## Caenorhabditis elegans DUF19 domain-containing protein (CELE_D1086.11)

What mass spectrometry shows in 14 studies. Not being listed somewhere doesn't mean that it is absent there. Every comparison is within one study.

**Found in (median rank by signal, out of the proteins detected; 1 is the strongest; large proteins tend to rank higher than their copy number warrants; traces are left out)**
  whole animal; no. 900 of 4300 (3 studies, 750 to 1900)
  whole organism; no. 1200 of 3800 (5 studies, 340 to 1800)
  young adult; no. 1500 of 5400 (1 study)
  whole body; no. 1800 of 5100 (4 studies, 510 to 2900)
  adult worm; no. 1200 of 2100 (1 study)

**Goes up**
  adult day 10 vs adult day 1 [single whole adult Caenorhabditis elegans worms]: 6× (n=10)
  adult day 5 vs adult day 1 [single whole adult Caenorhabditis elegans worms]: 2.9× (n=11)
  adult day 10 vs adult day 5 [single whole adult Caenorhabditis elegans worms]: 1.9× (n=10)
  day 15 vs day 1 of adulthood, wild type [whole adult C. elegans worms]: 2.8× (n=4)
  adult day 12 vs adult day 2, both control RNAi [whole adult Caenorhabditis elegans worms fed E. coli HT115]: 2.2× (n=5)

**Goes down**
  mobility class C vs mobility class A [single whole aged Caenorhabditis elegans worms]: 2.4× (n=10)
  mobility class C vs mobility class B [single whole aged Caenorhabditis elegans worms]: 2.5× (n=10)
  200 µg/mL silica nanoparticles vs water mock control [whole 4-day-old adult Caenorhabditis elegans EG1285 unc-47p::GFP GABAergic reporter worms]: 1.6× (n=6)